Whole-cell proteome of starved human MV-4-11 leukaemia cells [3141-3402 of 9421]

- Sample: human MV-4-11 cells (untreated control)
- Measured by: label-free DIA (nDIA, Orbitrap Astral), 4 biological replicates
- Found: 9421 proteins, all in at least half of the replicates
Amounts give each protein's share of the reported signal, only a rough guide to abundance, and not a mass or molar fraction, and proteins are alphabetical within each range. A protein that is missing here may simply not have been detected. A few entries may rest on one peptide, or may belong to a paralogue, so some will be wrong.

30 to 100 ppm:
- Mth938 domain-containing protein (AAMDC) [Q9H7C9]
- Iron-sulfur clusters transporter ABCB7, mitochondrial (ABCB7) [O75027]
- ATP-binding cassette sub-family D member 1 (ABCD1) [P33897]
- Androglobin (ADGB) [Q8N7X0]
- 2-aminoethanethiol dioxygenase (ADO) [Q96SZ5]
- Protein argonaute-1 (AGO1) [Q9UL18]
- 1-acyl-sn-glycerol-3-phosphate acyltransferase gamma (AGPAT3) [Q9NRZ7]
- Adenylate kinase isoenzyme 6 (AK6) [Q9Y3D8]
- A-kinase anchor protein 8 (AKAP8) [O43823]
- Aldo-keto reductase family 1 member C1 (AKR1C1) [Q04828]
- CD166 antigen (ALCAM) [Q13740]
- Alpha-1,3/1,6-mannosyltransferase ALG2 (ALG2) [Q9H553]
- Anaphase-promoting complex subunit 4 (ANAPC4) [Q9UJX5]
- ADP-ribosylation factor GTPase-activating protein 1 (ARFGAP1) [Q8N6T3]
- Rho GTPase-activating protein 18 (ARHGAP18) [Q8N392]
- Rho GTPase-activating protein 30 (ARHGAP30) [Q7Z6I6]
- Rho GTPase-activating protein 35 (ARHGAP35) [Q9NRY4]
- Rho GTPase-activating protein 9 (ARHGAP9) [Q9BRR9]
- AT-rich interactive domain-containing protein 2 (ARID2) [Q68CP9]
- Armadillo repeat-containing protein 10 (ARMC10) [Q8N2F6]
- Activating signal cointegrator 1 complex subunit 3 (ASCC3) [Q8N3C0]
- Probable bifunctional dTTP/UTP pyrophosphatase/methyltransferase protein (ASMTL) [O95671]
- Plasma membrane calcium-transporting ATPase 4 (ATP2B4) [P23634]
- Galactosylgalactosylxylosylprotein 3-beta-glucuronosyltransferase 3 (B3GAT3) [O94766]
- Bromodomain adjacent to zinc finger domain protein 1A (BAZ1A) [Q9NRL2]
- 2-oxoisovalerate dehydrogenase subunit alpha, mitochondrial (BCKDHA) [P12694]
- Branched-chain alpha-ketoacid dehydrogenase kinase (BCKDK) [O14874]
- Integrator complex assembly factor BRAT1 (BRAT1) [Q6PJG6]
- Lys-63-specific deubiquitinase BRCC36 (BRCC3) [P46736]
- Bromodomain-containing protein 3 (BRD3) [Q15059]
- Transmembrane protein C16orf54 (C16orf54) [Q6UWD8]
- C2 domain-containing protein 5 (C2CD5) [Q86YS7]
- Adenylyl cyclase-associated protein 2 (CAP2) [P40123]
- Calpastatin (CAST) [P20810]
- E3 ubiquitin-protein ligase CBL (CBL) [P22681]
- Coiled-coil domain-containing protein 43 (CCDC43) [Q96MW1]
- Coiled-coil domain-containing protein 9 (CCDC9) [Q9Y3X0]
- CD151 antigen (CD151) [P48509]
- Leukocyte antigen CD37 (CD37) [P11049]
- T-cell surface glycoprotein CD4 (CD4) [P01730]
- Pre-mRNA-processing factor 17 (CDC40) [O60508]
- Threonylcarbamoyladenosine tRNA methylthiotransferase (CDKAL1) [Q5VV42]
- Cyclic GMP-AMP synthase (CGAS) [Q8N884]
- Small ribosomal subunit protein mS37 (CHCHD1) [Q96BP2]
- Chromodomain-helicase-DNA-binding protein 8 (CHD8) [Q9HCK8]
- Cytosolic iron-sulfur assembly component 2A (CIAO2A) [Q9H5X1]
- CDGSH iron-sulfur domain-containing protein 1 (CISD1) [Q9NZ45]
- Putative lipid scramblase CLPTM1 (CLPTM1) [O96005]
- Protein CMSS1 (CMSS1) [Q9BQ75]
- Conserved oligomeric Golgi complex subunit 7 (COG7) [P83436]
- COMM domain-containing protein 9 (COMMD9) [Q9P000]
- 2-methoxy-6-polyprenyl-1,4-benzoquinol methylase, mitochondrial (COQ5) [Q5HYK3]
- Cytochrome c oxidase subunit 7A2-like, mitochondrial (COX7A2L) [O14548]
- Quinone oxidoreductase-like protein 1 (CRYZL1) [O95825]
- CTD small phosphatase-like protein 2 (CTDSPL2) [Q05D32]
- Cytochrome b5 (CYB5A) [P00167]
- Cytochrome b-245 light chain (CYBA) [P13498]
- Cytochrome b-245 chaperone 1 (CYBC1) [Q9BQA9]
- Dihydroorotate dehydrogenase (quinone), mitochondrial (DHODH) [Q02127]
- Dehydrogenase/reductase SDR family member 4 (DHRS4) [Q9BTZ2]
- Probable ATP-dependent RNA helicase DHX37 (DHX37) [Q8IY37]
- Pre-mRNA-splicing factor ATP-dependent RNA helicase PRP16 (DHX38) [Q92620]
- Distal membrane-arm assembly complex protein 1 (DMAC1) [Q96GE9]
- DnaJ homolog subfamily B member 6 (DNAJB6) [O75190]
- DnaJ homolog subfamily C member 10 (DNAJC10) [Q8IXB1]
- DnaJ homolog subfamily C member 13 (DNAJC13) [O75165]
- Mitochondrial import inner membrane translocase subunit TIM14 (DNAJC19) [Q96DA6]
- Dedicator of cytokinesis protein 5 (DOCK5) [Q9H7D0]
- Zinc finger protein ubi-d4 (DPF2) [Q92785]
- Diphthine methyl ester synthase (DPH5) [Q9H2P9]
- Nondiscriminating glutamyl-tRNA synthetase EARS2, mitochondrial (EARS2) [Q5JPH6]
- Interferon-induced, double-stranded RNA-activated protein kinase (EIF2AK2) [P19525]
- Engulfment and cell motility protein 2 (ELMO2) [Q96JJ3]
- ER membrane protein complex subunit 8 (EMC8) [O43402]
- Epithelial membrane protein 3 (EMP3) [P54852]
- Endonuclease G, mitochondrial (ENDOG) [Q14249]
- Protein 4.1 (EPB41) [P11171]
- Ergosterol biosynthetic protein 28 homolog (ERG28) [Q9UKR5]
- Exocyst complex component 1 (EXOC1) [Q9NV70]
- Exocyst complex component 5 (EXOC5) [O00471]
- Exocyst complex component 6 (EXOC6) [Q8TAG9]
- Exocyst complex component 7 (EXOC7) [Q9UPT5]
- Exosome complex component CSL4 (EXOSC1) [Q9Y3B2]
- Oxaloacetate tautomerase FAHD2A, mitochondrial (FAHD2A) [Q96GK7]
- Fructose-1,6-bisphosphatase 1 (FBP1) [P09467]
- F-box only protein 22 (FBXO22) [Q8NEZ5]
- FH1/FH2 domain-containing protein 1 (FHOD1) [Q9Y613]
- Receptor-type tyrosine-protein kinase FLT3 (FLT3) [P36888]
- Ketosamine-3-kinase (FN3KRP) [Q9HA64]
- Focadhesin (FOCAD) [Q5VW36]
- Cyclin-G-associated kinase (GAK) [O14976]
- GTP cyclohydrolase 1 feedback regulatory protein (GCHFR) [P30047]
- Golgi SNAP receptor complex member 1 (GOSR1) [O95249]
- Alanine aminotransferase 2 (GPT2) [Q8TD30]
- Glycogen synthase kinase-3 beta (GSK3B) [P49841]
- General transcription factor 3C polypeptide 4 (GTF3C4) [Q9UKN8]
- General transcription factor 3C polypeptide 5 (GTF3C5) [Q9Y5Q8]
- Guanosine-3',5'-bis(diphosphate) 3'-pyrophosphohydrolase MESH1 (HDDC3) [Q8N4P3]
- HEAT repeat-containing protein 3 (HEATR3) [Q7Z4Q2]
- E3 ubiquitin-protein ligase HECTD1 (HECTD1) [Q9ULT8]
- Probable E3 ubiquitin-protein ligase HERC1 (HERC1) [Q15751]
- Porphobilinogen deaminase (HMBS) [P08397]
- Hyaluronan mediated motility receptor (HMMR) [O75330]
- 11-beta-hydroxysteroid dehydrogenase type 2 (HSD11B2) [P80365]
- (3R)-3-hydroxyacyl-CoA dehydrogenase (HSD17B8) [Q92506]
- Heat shock 70 kDa protein 1-like (HSPA1L) [P34931]
- Serine protease HTRA2, mitochondrial (HTRA2) [O43464]
- Immediate early response 3-interacting protein 1 (IER3IP1) [Q9Y5U9]
- Interferon-induced transmembrane protein 2 (IFITM2) [Q01629]
- Inhibitor of nuclear factor kappa-B kinase subunit beta (IKBKB) [O14920]
- Interleukin-18 (IL18) [Q14116]
- Inverted formin-2 (INF2) [Q27J81]
- Integrator complex subunit 13 (INTS13) [Q9NVM9]
- Integrator complex subunit 4 (INTS4) [Q96HW7]
- Integrator complex subunit 9 (INTS9) [Q9NV88]
- Importin-11 (IPO11) [Q9UI26]
- Importin-8 (IPO8) [O15397]
- Interferon regulatory factor 3 (IRF3) [Q14653]
- Integrin alpha-4 (ITGA4) [P13612]
- Inositol-tetrakisphosphate 1-kinase (ITPK1) [Q13572]
- Inositol 1,4,5-trisphosphate-gated calcium channel ITPR1 (ITPR1) [Q14643]
- Alpha-ketoglutarate dehydrogenase component 4 (KGD4) [P82909]
- Kinesin light chain 3 (KLC3) [Q6P597]
- Importin subunit alpha-3 (KPNA4) [O00629]
- Leucine--tRNA ligase, mitochondrial (LARS2) [Q15031]
- Lysocardiolipin acyltransferase 1 (LCLAT1) [Q6UWP7]
- Galectin-3 (LGALS3) [P17931]
- Endoplasmic reticulum junction formation protein lunapark (LNPK) [Q9C0E8]
- Lymphocyte-specific protein 1 (LSP1) [P33241]
- Latexin (LXN) [Q9BS40]
- MAP kinase-activated protein kinase 2 (MAPKAPK2) [P49137]
- Methyl-CpG-binding domain protein 2 (MBD2) [Q9UBB5]
- Malonyl-CoA-acyl carrier protein transacylase, mitochondrial (MCAT) [Q8IVS2]
- Mediator of RNA polymerase II transcription subunit 24 (MED24) [O75448]
- tRNA (guanine-N(7)-)-methyltransferase (METTL1) [Q9UBP6]
- Mitochondrial fission factor (MFF) [Q9GZY8]
- Major facilitator superfamily domain-containing protein 10 (MFSD10) [Q14728]
- MICOS complex subunit MIC13 (MICOS13) [Q5XKP0]
- Protein ENL (MLLT1) [Q03111]
- Mortality factor 4-like protein 1 (MORF4L1) [Q9UBU8]
- Mortality factor 4-like protein 2 (MORF4L2) [Q15014]
- U3 small nucleolar ribonucleoprotein protein MPP10 (MPHOSPH10) [O00566]
- Large ribosomal subunit protein mL55 (MRPL55) [Q7Z7F7]
- Small ribosomal subunit protein mS40 (MRPS18B) [Q9Y676]
- Poly(A) RNA polymerase, mitochondrial (MTPAP) [Q9NVV4]
- Metaxin-2 (MTX2) [O75431]
- Diphosphomevalonate decarboxylase (MVD) [P53602]
- Mevalonate kinase (MVK) [Q03426]
- Alpha-N-acetylgalactosaminidase (NAGA) [P17050]
- NCK-interacting protein with SH3 domain (NCKIPSD) [Q9NZQ3]
- NADH dehydrogenase [ubiquinone] 1 alpha subcomplex assembly factor 2 (NDUFAF2) [Q8N183]
- NADH dehydrogenase [ubiquinone] 1 alpha subcomplex assembly factor 4 (NDUFAF4) [Q9P032]
- NADH dehydrogenase [ubiquinone] 1 beta subcomplex subunit 6 (NDUFB6) [O95139]
- NmrA-like family domain-containing protein 1 (NMRAL1) [Q9HBL8]
- Nucleolar protein 10 (NOL10) [Q9BSC4]
- Glucocorticoid receptor (NR3C1) [P04150]
- NEDD8 ultimate buster 1 (NUB1) [Q9Y5A7]
- Nucleoporin p58/p45 (NUP58) [Q9BVL2]
- Optic atrophy 3 protein (OPA3) [Q9H6K4]
- Protein mono-ADP-ribosyltransferase PARP4 (PARP4) [Q9UKK3]
- Protein PAT1 homolog 1 (PATL1) [Q86TB9]
- Pre-mRNA cleavage complex 2 protein Pcf11 (PCF11) [O94913]
- Phosducin-like protein (PDCL) [Q13371]
- Pyruvate dehydrogenase protein X component, mitochondrial (PDHX) [O00330]
- Protein disulfide-isomerase A5 (PDIA5) [Q14554]
- PDZ domain-containing protein 7 (PDZD7) [Q9H5P4]
- Platelet endothelial cell adhesion molecule (PECAM1) [P16284]
- Peroxisomal membrane protein PEX14 (PEX14) [O75381]
- Peroxisomal biogenesis factor 19 (PEX19) [P40855]
- 6-phosphofructo-2-kinase/fructose-2,6-bisphosphatase 4 (PFKFB4) [Q16877]
- GPI-anchor transamidase component PIGT (PIGT) [Q969N2]
- 1-phosphatidylinositol 3-phosphate 5-kinase (PIKFYVE) [Q9Y2I7]
- Protein O-glucosyltransferase 3 (POGLUT3) [Q7Z4H8]
- DNA-directed RNA polymerase I subunit RPA2 (POLR1B) [Q9H9Y6]
- DNA-directed RNA polymerase I subunit RPA43 (POLR1F) [Q3B726]
- DNA-directed RNA polymerase II subunit RPB4 (POLR2D) [O15514]
- DNA-directed RNA polymerase II subunit RPB11-b1 (POLR2J2) [Q9GZM3]
- DNA-directed RNA polymerase, mitochondrial (POLRMT) [O00411]
- Ribonuclease P protein subunit p29 (POP4) [O95707]
- Suppressor of SWI4 1 homolog (PPAN) [Q9NQ55]
- Inositol hexakisphosphate and diphosphoinositol-pentakisphosphate kinase 2 (PPIP5K2) [O43314]
- Protein phosphatase 1B (PPM1B) [O75688]
- Peptidylprolyl isomerase domain and WD repeat-containing protein 1 (PPWD1) [Q96BP3]
- Serine protease 57 (PRSS57) [Q6UWY2]
- Proteasome assembly chaperone 3 (PSMG3) [Q9BT73]
- Focal adhesion kinase 1 (PTK2) [Q05397]
- Tyrosine-protein phosphatase non-receptor type 12 (PTPN12) [Q05209]
- Pumilio homolog 2 (PUM2) [Q8TB72]
- Queuosine 5'-phosphate N-glycosylase/hydrolase (QNG1) [Q5T6V5]
- Rac GTPase-activating protein 1 (RACGAP1) [Q9H0H5]
- Ras-related protein Rap-2a (RAP2A) [P10114]
- Ras-related protein Rap-2b (RAP2B) [P61225]
- Retinoblastoma-binding protein 5 (RBBP5) [Q15291]
- RNA-binding protein 26 (RBM26) [Q5T8P6]
- RNA-binding protein 5 (RBM5) [P52756]
- REST corepressor 3 (RCOR3) [Q9P2K3]
- Retinol dehydrogenase 14 (RDH14) [Q9HBH5]
- Man(5)GlcNAc(2)-PP-dolichol translocation protein RFT1 (RFT1) [Q96AA3]
- Mitochondrial Rho GTPase 1 (RHOT1) [Q8IXI2]
- E3 ubiquitin-protein ligase RING1 (RING1) [Q06587]
- Ribosomal oxygenase 2 (RIOX2) [Q8IUF8]
- Receptor-interacting serine/threonine-protein kinase 1 (RIPK1) [Q13546]
- Eosinophil cationic protein (RNASE3) [P12724]
- E3 ubiquitin-protein ligase RNF213 (RNF213) [Q63HN8]
- RRP15-like protein (RRP15) [Q9Y3B9]
- Splicing factor, arginine/serine-rich 19 (SCAF1) [Q9H7N4]
- Protein SCAF11 (SCAF11) [Q99590]
- N-terminal kinase-like protein (SCYL1) [Q96KG9]
- Succinate dehydrogenase [ubiquinone] cytochrome b small subunit, mitochondrial (SDHD) [O14521]
- Protein transport protein Sec24A (SEC24A) [O95486]
- Serpin A11 (SERPINA11) [Q86U17]
- SH3 domain-binding protein 1 (SH3BP1) [Q9Y3L3]
- Sigma non-opioid intracellular receptor 1 (SIGMAR1) [Q99720]
- Signal-induced proliferation-associated protein 1 (SIPA1) [Q96FS4]
- Homeobox protein SIX5 (SIX5) [Q8N196]
- Neutral amino acid transporter A (SLC1A4) [P43007]
- Electrogenic aspartate/glutamate antiporter SLC25A12, mitochondrial (SLC25A12) [O75746]
- Solute carrier family 35 member F6 (SLC35F6) [Q8N357]
- Equilibrative nucleobase transporter 1 (SLC43A3) [Q8NBI5]
- Kanadaptin (SLC4A1AP) [Q9BWU0]
- Sorting nexin-12 (SNX12) [Q9UMY4]
- Vinexin (SORBS3) [O60504]
- Serglycin (SRGN) [P10124]
- Double-stranded RNA-binding protein Staufen homolog 2 (STAU2) [Q9NUL3]
- STE20/SPS1-related proline-alanine-rich protein kinase (STK39) [Q9UEW8]
- Serine/threonine-protein kinase 4 (STK4) [Q13043]
- Striatin (STRN) [O43815]
- Syntaxin-19 (STX19) [Q8N4C7]
- Syntaxin-8 (STX8) [Q9UNK0]
- Polycomb protein SUZ12 (SUZ12) [Q15022]
- TGF-beta-activated kinase 1 and MAP3K7-binding protein 1 (TAB1) [Q15750]
- Translational activator of cytochrome c oxidase 1 (TACO1) [Q9BSH4]
- Serine/threonine-protein kinase TBK1 (TBK1) [Q9UHD2]
- F-box-like/WD repeat-containing protein TBL1X (TBL1X) [O60907]
- Telomeric repeat-binding factor 2-interacting protein 1 (TERF2IP) [Q9NYB0]
- Dimethyladenosine transferase 2, mitochondrial (TFB2M) [Q9H5Q4]
- Tuftelin-interacting protein 11 (TFIP11) [Q9UBB9]
- Trans-Golgi network integral membrane protein 2 (TGOLN2) [O43493]
- TRAF-interacting protein with FHA domain-containing protein B (TIFAB) [Q6ZNK6]
- Translation machinery-associated protein 16 (TMA16) [Q96EY4]
- Tensin-3 (TNS3) [Q68CZ2]
- Thiopurine S-methyltransferase (TPMT) [P51580]
- TNF receptor-associated factor 2 (TRAF2) [Q12933]
- Translocating chain-associated membrane protein 1 (TRAM1) [Q15629]
- Putative tripartite motif-containing protein 49B (TRIM49B) [A6NDI0]
- Ubiquitin-conjugating enzyme E2 D1 (UBE2D1) [P51668]
- Ubiquitin-conjugating enzyme E2 S (UBE2S) [Q16763]
- Probable U3 small nucleolar RNA-associated protein 11 (UTP11) [Q9Y3A2]
- U3 small nucleolar RNA-associated protein 6 homolog (UTP6) [Q9NYH9]
- Vacuolar protein sorting-associated protein 11 homolog (VPS11) [Q9H270]
- Vacuolar protein sorting-associated protein 33B (VPS33B) [Q9H267]
- Vacuolar protein sorting-associated protein 45 (VPS45) [Q9NRW7]
- Vacuolar protein sorting-associated protein 52 homolog (VPS52) [Q8N1B4]
- Vesicle transport through interaction with t-SNAREs homolog 1B (VTI1B) [Q9UEU0]
- WASH complex subunit 4 (WASHC4) [Q2M389]
- Serine/threonine-protein kinase WNK1 (WNK1) [Q9H4A3]
- Transcriptional repressor protein YY1 (YY1) [P25490]
- Zinc finger CCCH domain-containing protein 13 (ZC3H13) [Q5T200]
- Zinc finger protein 185 (ZNF185) [O15231]
- Zinc finger protein 512 (ZNF512) [Q96ME7]
- Protein zwilch homolog (ZWILCH) [Q9H900]
- Zinc finger ZZ-type and EF-hand domain-containing protein 1 (ZZEF1) [O43149]